Uncharacterized protein YOR238W (YOR238W) in Saccharomyces cerevisiae

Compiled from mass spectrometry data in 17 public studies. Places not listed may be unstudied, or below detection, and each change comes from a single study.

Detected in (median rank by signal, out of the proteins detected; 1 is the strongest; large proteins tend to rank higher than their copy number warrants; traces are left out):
- cultured cells: rank 2200 of 3600 (15 studies, middle half 1900 to 2400)

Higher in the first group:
- Zeocin vs untreated, in wild-type cells [chromatin fraction of alpha-factor G1-arrested Saccharomyces cerevisiae cells]: 1.6x (n=3)
- prior heat shock vs no heat shock, 1 h glucose starvation [haploid Saccharomyces cerevisiae cells grown in SCD medium]: 1.8x (n=4)
- prior heat shock vs no heat shock, 1 h glucose starvation with antimycin A [haploid Saccharomyces cerevisiae cells grown in SCD medium]: 1.7x (n=4)